## hpf1 (Histone PARylation factor 1), Danio rerio [Q7SXS8]

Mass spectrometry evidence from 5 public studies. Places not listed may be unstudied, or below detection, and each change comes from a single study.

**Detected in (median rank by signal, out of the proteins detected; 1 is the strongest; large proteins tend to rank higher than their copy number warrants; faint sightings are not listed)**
- sperm [#320 of 4700 (1 study)]
- testis [#430 of 1100 (1 study)]
- embryo [#2500 of 5700 (2 studies, 1900 to 3000)]
- PAC2 cells [#3800 of 6400 (1 study)]

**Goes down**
- day 14 (stationary phase) vs day 8 (exponential phase) [zebrafish PAC2 embryonic cell line cultured cells]: 2.3x (n=4)
- day 28 (late stationary phase) vs day 4 (early exponential phase) [zebrafish PAC2 embryonic cell line cultured cells]: 3.7x (n=3)
- day 18 (early stationary phase) vs day 7 (mid-exponential phase) [zebrafish PAC2 embryonic cell line cultured cells]: 2.1x (n=3)